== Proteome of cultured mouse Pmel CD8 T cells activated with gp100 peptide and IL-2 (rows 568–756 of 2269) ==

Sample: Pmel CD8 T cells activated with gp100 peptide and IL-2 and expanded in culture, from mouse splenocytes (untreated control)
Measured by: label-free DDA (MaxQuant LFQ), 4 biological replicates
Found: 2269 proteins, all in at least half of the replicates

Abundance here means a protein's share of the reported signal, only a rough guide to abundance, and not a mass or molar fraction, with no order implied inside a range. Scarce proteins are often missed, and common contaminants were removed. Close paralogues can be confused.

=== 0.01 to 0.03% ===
Alanine--tRNA ligase, cytoplasmic (Aars1) [Q8BGQ7]
ATP-binding cassette sub-family E member 1 (Abce1) [P61222]
ATP-binding cassette sub-family F member 2 (Abcf2) [Q99LE6]
3-ketoacyl-CoA thiolase, mitochondrial (Acaa2) [Q8BWT1]
Long-chain specific acyl-CoA dehydrogenase, mitochondrial (Acadl) [P51174]
Actin-like protein 6A (Actl6a) [Q9Z2N8]
Adenylosuccinate lyase (Adsl) [P54822]
Adenylosuccinate synthetase isozyme 2 (Adss2) [P46664]
Aminoacyl tRNA synthase complex-interacting multifunctional protein 2 (Aimp2) [Q8R010]
AH receptor-interacting protein (Aip) [O08915]
Adenylate kinase 2, mitochondrial (Ak2) [Q9WTP6]
Aldo-keto reductase family 1 member A1 (Akr1a1) [Q9JII6]
4-trimethylaminobutyraldehyde dehydrogenase (Aldh9a1) [Q9JLJ2]
Fructose-bisphosphate aldolase C (Aldoc) [P05063]
THO complex subunit 4 (Alyref) [O08583]
ADP-ribosylation factor 6 (Arf6) [P62331]
Rho guanine nucleotide exchange factor 1 (Arhgef1) [Q61210]
Actin-related protein 2/3 complex subunit 5-like protein (Arpc5l) [Q9D898]
Asparagine synthetase [glutamine-hydrolyzing] (Asns) [Q61024]
Atlastin-3 (Atl3) [Q91YH5]
Copper transport protein ATOX1 (Atox1) [O08997]
Sodium/potassium-transporting ATPase subunit beta-3 (Atp1b3) [P97370]
ATP synthase F(1) complex subunit delta, mitochondrial (Atp5f1d) [Q9D3D9]
Tyrosine-protein kinase BAZ1B (Baz1b) [Q9Z277]
Bridging integrator 2 (Bin2) [D3Z6Q9]
Calumenin (Calu) [O35887]
Caspase-3 (Casp3) [P70677]
Cell cycle and apoptosis regulator protein 2 (Ccar2) [Q8VDP4]
T-cell surface glycoprotein CD3 gamma chain (Cd3g) [P11942]
Cyclin-dependent kinase 1 (Cdk1) [P11440]
Coatomer subunit beta (Copb1) [Q9JIF7]
Coatomer subunit epsilon (Cope) [O89079]
COP9 signalosome complex subunit 4 (Cops4) [O88544]
Coatomer subunit zeta-1 (Copz1) [P61924]
Coronin-1C (Coro1c) [Q9WUM4]
Cytochrome c oxidase subunit 4 isoform 1, mitochondrial (Cox4i1) [P19783]
Cytochrome c oxidase subunit 5A, mitochondrial (Cox5a) [P12787]
Rootletin (Crocc) [Q8CJ40]
Tyrosine-protein kinase CSK (Csk) [P41241]
Cysteine and glycine-rich protein 1 (Csrp1) [P97315]
Cathepsin D (Ctsd) [P18242]
Dolichyl-diphosphooligosaccharide--protein glycosyltransferase subunit DAD1 (Dad1) [P61804]
m7GpppX diphosphatase (Dcps) [Q9DAR7]
Probable ATP-dependent RNA helicase DDX17 (Ddx17) [Q501J6]
Nucleolar RNA helicase 2 (Ddx21) [Q9JIK5]
Probable ATP-dependent RNA helicase DDX6 (Ddx6) [P54823]
Protein DEK (Dek) [Q7TNV0]
ATP-dependent RNA helicase A (Dhx9) [O70133]
DnaJ homolog subfamily A member 1 (Dnaja1) [P63037]
DnaJ homolog subfamily B member 11 (Dnajb11) [Q99KV1]
DnaJ homolog subfamily C member 9 (Dnajc9) [Q91WN1]
Eukaryotic translation initiation factor 3 subunit E (Eif3e) [P60229]
Eukaryotic translation initiation factor 3 subunit G (Eif3g) [Q9Z1D1]
Eukaryotic translation initiation factor 3 subunit H (Eif3h) [Q91WK2]
Eukaryotic translation initiation factor 3 subunit J-A (Eif3j1/Eif3j2) [Q3UGC7]
Eukaryotic translation initiation factor 4 gamma 1 (Eif4g1) [Q6NZJ6]
Eukaryotic translation initiation factor 4 gamma 3 (Eif4g3) [Q80XI3]
Eukaryotic translation initiation factor 5 (Eif5) [P59325]
Eukaryotic translation initiation factor 6 (Eif6) [O55135]
Elongin-B (Elob) [P62869]
Embigin (Emb) [P21995]
Endoplasmic reticulum resident protein 29 (Erp29) [P57759]
S-formylglutathione hydrolase (Esd) [Q9R0P3]
Ena/VASP-like protein (Evl) [P70429]
Flap endonuclease 1 (Fen1) [P39749]
Fumarate hydratase, mitochondrial (Fh) [P97807]
GDP-L-fucose synthase (Gfus) [P23591]
Glyoxalase domain-containing protein 4 (Glod4) [Q9CPV4]
Glutamate dehydrogenase 1, mitochondrial (Glud1) [P26443]
GMP synthase [glutamine-hydrolyzing] (Gmps) [Q3THK7]
Glutathione peroxidase 1 (Gpx1) [P11352]
GRB2-related adaptor protein 2 (Grap2) [O89100]
Growth factor receptor-bound protein 2 (Grb2) [Q60631]
Glyoxylate reductase/hydroxypyruvate reductase (Grhpr) [Q91Z53]
Histone H1.1 (H1-1) [P43275]
Hydroxyacyl-coenzyme A dehydrogenase, mitochondrial (Hadh) [Q61425]
Histidine--tRNA ligase, cytoplasmic (Hars1) [Q61035]
Vigilin (Hdlbp) [Q8VDJ3]
Hexokinase-1 (Hk1) [P17710]
Hexokinase-2 (Hk2) [O08528]
Very-long-chain 3-oxoacyl-CoA reductase (Hsd17b12) [O70503]
Heat shock 70 kDa protein 14 (Hspa14) [Q99M31]
Heat shock protein 105 kDa (Hsph1) [Q61699]
Isoleucine--tRNA ligase, cytoplasmic (Iars1) [Q8BU30]
MICOS complex subunit Mic60 (Immt) [Q8CAQ8]
Integrin alpha-L (Itgal) [P24063]
KIF-binding protein (Kifbp) [Q6ZPU9]
Cytosol aminopeptidase (Lap3) [Q9CPY7]
La-related protein 1 (Larp1) [Q6ZQ58]
Leucine--tRNA ligase, cytoplasmic (Lars1) [Q8BMJ2]
LIM and SH3 domain protein 1 (Lasp1) [Q61792]
Delta(14)-sterol reductase LBR (Lbr) [Q3U9G9]
Proto-oncogene tyrosine-protein kinase LCK (Lck) [P06240]
DNA ligase 1 (Lig1) [P37913]
Lymphocyte-specific protein 1 (Lsp1) [P19973]
Dual specificity mitogen-activated protein kinase kinase 1 (Map2k1) [P31938]
S-adenosylmethionine synthase isoform type-2 (Mat2a) [Q3THS6]
Malectin (Mlec) [Q6ZQI3]
Mannosyl-oligosaccharide glucosidase (Mogs) [Q80UM7]
Methylthioribose-1-phosphate isomerase (Mri1) [Q9CQT1]
Mitochondrial carrier homolog 2 (Mtch2) [Q791V5]
Bifunctional methylenetetrahydrofolate dehydrogenase/cyclohydrolase, mitochondrial (Mthfd2) [P18155]
Unconventional myosin-Ig (Myo1g) [Q5SUA5]
N-alpha-acetyltransferase 15, NatA auxiliary subunit (Naa15) [Q80UM3]
Nicotinamide phosphoribosyltransferase (Nampt) [Q99KQ4]
N-acetylneuraminate-9-phosphate synthase (Nans) [Q99J77]
Nuclear autoantigenic sperm protein (Nasp) [Q99MD9]
Nicastrin (Ncstn) [P57716]
Protein NDRG1 (Ndrg1) [Q62433]
Nuclear factor NF-kappa-B p105 subunit (Nfkb1) [P25799]
Glycylpeptide N-tetradecanoyltransferase 1 (Nmt1) [O70310]
Nucleolar protein 58 (Nop58) [Q6DFW4]
NSFL1 cofactor p47 (Nsfl1c) [Q9CZ44]
Nucleobindin-1 (Nucb1) [Q02819]
Cleavage and polyadenylation specificity factor subunit 5 (Nudt21) [Q9CQF3]
ADP-sugar pyrophosphatase (Nudt5) [Q9JKX6]
Nuclear pore membrane glycoprotein 210 (Nup210) [Q9QY81]
Ubiquitin thioesterase OTUB1 (Otub1) [Q7TQI3]
Succinyl-CoA:3-ketoacid coenzyme A transferase 1, mitochondrial (Oxct1) [Q9D0K2]
Platelet-activating factor acetylhydrolase IB subunit beta (Pafah1b1) [P63005]
Protein PBDC1 (Pbdc1) [Q9D0B6]
28 kDa heat- and acid-stable phosphoprotein (Pdap1) [Q3UHX2]
Prefoldin subunit 1 (Pfdn1) [Q9CWM4]
Prefoldin subunit 6 (Pfdn6) [Q03958]
Glycerol-3-phosphate phosphatase (Pgp) [Q8CHP8]
Plectin (Plec) [Q9QXS1]
Purine nucleoside phosphorylase (Pnp) [P23492]
Protein phosphatase 1G (Ppm1g) [Q61074]
Protein phosphatase 1 regulatory subunit 7 (Ppp1r7) [Q3UM45]
Pre-mRNA-processing-splicing factor 8 (Prpf8) [Q99PV0]
Proteasome subunit beta type-10 (Psmb10) [O35955]
26S proteasome regulatory subunit 6B (Psmc4) [P54775]
26S proteasome non-ATPase regulatory subunit 3 (Psmd3) [P14685]
26S proteasome non-ATPase regulatory subunit 6 (Psmd6) [Q99JI4]
Paraspeckle component 1 (Pspc1) [Q8R326]
Poly(U)-binding-splicing factor PUF60 (Puf60) [Q3UEB3]
Apoptosis-associated speck-like protein containing a CARD (Pycard) [Q9EPB4]
Pyrroline-5-carboxylate reductase 2 (Pycr2) [Q922Q4]
Ras-related protein Rab-10 (Rab10) [P61027]
Ras-related protein Rab-1A (Rab1a) [P62821]
Ras-related protein Rab-8A (Rab8a) [P55258]
RNA-binding protein 39 (Rbm39) [Q8VH51]
RNA-binding protein 8A (Rbm8a) [Q9CWZ3]
Rho-related GTP-binding protein RhoG (Rhog) [P84096]
Large ribosomal subunit protein uL1 (Rpl10a) [P53026]
Large ribosomal subunit protein eL20 (Rpl18a) [P62717]
Ribosomal protein eL22-like 1 (Rpl22l1) [Q9D7S7]
Large ribosomal subunit protein eL8 (Rpl7a) [P12970]
Small ribosomal subunit protein uS19 (Rps15) [P62843]
Small ribosomal subunit protein uS14 (Rps29) [P62274]
Ribonucleoside-diphosphate reductase subunit M2 (Rrm2) [P11157]
RNA transcription, translation and transport factor protein (RTRAF) [Q9CQE8]
Protein S100-A13 (S100a13) [P97352]
SAP domain-containing ribonucleoprotein (Sarnp) [Q9D1J3]
Succinate dehydrogenase [ubiquinone] iron-sulfur subunit, mitochondrial (Sdhb) [Q9CQA3]
Vesicle-trafficking protein SEC22b (Sec22b) [O08547]
Septin-1 (Septin1) [P42209]
Splicing factor 1 (Sf1) [Q64213]
Splicing factor 3A subunit 1 (Sf3a1) [Q8K4Z5]
Splicing factor 3A subunit 3 (Sf3a3) [Q9D554]
Splicing factor 3B subunit 6 (Sf3b6) [P59708]
SH3 domain-binding protein 1 (Sh3bp1) [P55194]
SH3 domain-containing kinase-binding protein 1 (Sh3kbp1) [Q8R550]
Serine hydroxymethyltransferase, cytosolic (Shmt1) [P50431]
Solute carrier family 2, facilitated glucose transporter member 1 (Slc2a1) [P17809]
Structural maintenance of chromosomes protein 2 (Smc2) [Q8CG48]
U5 small nuclear ribonucleoprotein 200 kDa helicase (Snrnp200) [Q6P4T2]
U1 small nuclear ribonucleoprotein 70 kDa (Snrnp70) [Q62376]
Small nuclear ribonucleoprotein Sm D1 (Snrpd1) [P62315]
Small nuclear ribonucleoprotein F (Snrpf) [P62307]
Signal peptidase complex subunit 2 (Spcs2) [Q9CYN2]
Spectrin alpha chain, non-erythrocytic 1 (Sptan1) [P16546]
Serine/arginine-rich splicing factor 6 (Srsf6) [Q3TWW8]
Serine/threonine-protein kinase 26 (Stk26/Stk25/Stk24) [Q99JT2]
Stomatin-like protein 2, mitochondrial (Stoml2) [Q99JB2]
Dolichyl-diphosphooligosaccharide--protein glycosyltransferase subunit STT3A (Stt3a) [P46978]
FACT complex subunit SPT16 (Supt16h) [Q920B9]
Threonine--tRNA ligase 1, cytoplasmic (Tars1) [Q9D0R2]
Tubulin-specific chaperone A (Tbca) [P48428]
Thyroid hormone receptor-associated protein 3 (Thrap3) [Q569Z6]
Mitochondrial import inner membrane translocase subunit Tim8 A (Timm8a1) [Q9WVA2]
Tropomodulin-3 (Tmod3) [Q9JHJ0]
Heat shock protein 75 kDa, mitochondrial (Trap1) [Q9CQN1]
Multifunctional methyltransferase subunit TRM112-like protein (Trmt112) [Q9DCG9]
Ubiquitin-associated protein 2-like (Ubap2l) [Q80X50]
Nucleolar transcription factor 1 (Ubtf) [P25976]
Ubiquitin carboxyl-terminal hydrolase 14 (Usp14) [Q9JMA1]
Vasodilator-stimulated phosphoprotein (Vasp) [P70460]
WD repeat-containing protein 3 (Wdr3) [Q8BHB4]